Phragmoplastin DRP1A (DRP1A), Arabidopsis thaliana [P42697]

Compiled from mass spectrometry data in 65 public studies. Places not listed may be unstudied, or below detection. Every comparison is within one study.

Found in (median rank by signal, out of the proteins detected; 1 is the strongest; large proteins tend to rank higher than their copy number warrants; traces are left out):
  leaf trichomes [no. 170 of 940 (1 study)]
  root [no. 470 of 5700 (6 studies, 140 to 1000)]
  shoot [no. 710 of 4400 (5 studies, 500 to 1300)]
  cell suspension culture [no. 760 of 4800 (1 study)]
  embryo [no. 520 of 1900 (1 study)]
  whole plant [no. 820 of 4600 (5 studies, 480 to 1400)]
  leaf epidermis [no. 760 of 3700 (1 study)]
  seedling [no. 780 of 3800 (20 studies, middle half 550 to 1000)]
  leaf epidermis (Arabidopsis thaliana with Fusarium graminearum) [no. 770 of 3600 (1 study)]
  seed [no. 1400 of 7800 (1 study)]
  leaf [no. 840 of 2600 (13 studies, middle half 590 to 970)]
  dry seed [no. 900 of 2800 (1 study)]
  cultured cells [no. 1100 of 3500 (3 studies, 370 to 1200)]
  mature pollen [no. 1300 of 3700 (1 study)]
  rosette [no. 1200 of 3100 (4 studies, 1100 to 1600)]
  seedling (Arabidopsis thaliana with Actinacidiphila cocklensis) [no. 1100 of 2400 (1 study)]
  seedling (Arabidopsis thaliana with Actinacidiphila bryophytorum) [no. 1200 of 2400 (1 study)]

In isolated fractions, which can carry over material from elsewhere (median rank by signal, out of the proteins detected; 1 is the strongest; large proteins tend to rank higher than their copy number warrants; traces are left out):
  inflorescence, nuclei-enriched extract [no. 46 of 3200 (1 study)]
  leaf, cell wall [no. 58 of 2300 (1 study)]
  root, plasma membrane [no. 220 of 4800 (1 study)]
  leaf nuclei, nuclear extract [no. 150 of 1600 (1 study)]
  seed, monosomes [no. 390 of 6300 (1 study)]
  seed, polysomes [no. 400 of 5300 (1 study)]
  leaf, membranes [no. 380 of 2600 (1 study)]
  chloroplasts [no. 570 of 3700 (1 study)]
  cultured cells, clathrin-coated vesicles [no. 890 of 3400 (1 study)]

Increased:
  cold (5 °C, 7 days) in the dark vs 20 °C at standard light, both with dexamethasone [leaves of hydroponically grown Arabidopsis thaliana plants carrying dexamethasone-inducible Agrobacterium ipt (DEX:IPT)]: 1.8x

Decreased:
  Cvi-0 vs Col-0, imbibed seeds, polysomal fraction [seeds of Arabidopsis thaliana accession Cvi-0 vs seeds of Arabidopsis thaliana accession Col-0]: 2.3x (n=3)
  24 h white light vs 0 h (etiolated) [whole seedlings of Arabidopsis thaliana Col-0 grown 3 days in the dark]: 1.5x (n=3)
  48 h white light vs 0 h (etiolated) [whole seedlings of Arabidopsis thaliana Col-0 grown 3 days in the dark]: 1.7x (n=3)
  72 h white light vs 0 h (etiolated) [whole seedlings of Arabidopsis thaliana Col-0 grown 3 days in the dark]: 1.6x (n=3)
  96 h white light vs 0 h (etiolated) [whole seedlings of Arabidopsis thaliana Col-0 grown 3 days in the dark]: 2x (n=3)
  carbon starvation vs control with carbon [Arabidopsis thaliana Col-0 plants]: 1.6x (n=4)
  nitrogen starvation vs control with nitrogen, in atg5 knockout [Arabidopsis thaliana plants]: 1.5x (n=4)
  carbon starvation vs control with carbon, in atg8 nine-gene mutant [Arabidopsis thaliana plants]: 1.6x (n=4)

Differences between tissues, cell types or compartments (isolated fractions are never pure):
  purified trichomes vs trichome-depleted leaf [Arabidopsis thaliana]: 3.8x higher (n=4)